**Oryza sativa Os05g0529400, Os05g0529400 protein**

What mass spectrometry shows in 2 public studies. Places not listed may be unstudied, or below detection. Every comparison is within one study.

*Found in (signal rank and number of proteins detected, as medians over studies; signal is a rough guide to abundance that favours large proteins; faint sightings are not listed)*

- leaf | #3300 of 7800 (1 study)
- seed | #3100 of 6000 (1 study)

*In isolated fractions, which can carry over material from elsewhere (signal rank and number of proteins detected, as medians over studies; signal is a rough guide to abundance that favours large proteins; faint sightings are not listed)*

- shoot, extracellular vesicles | #750 of 3900 (1 study)
- shoot, extracellular vesicles (Oryza sativa with Rhizoctonia solani) | #690 of 3300 (1 study)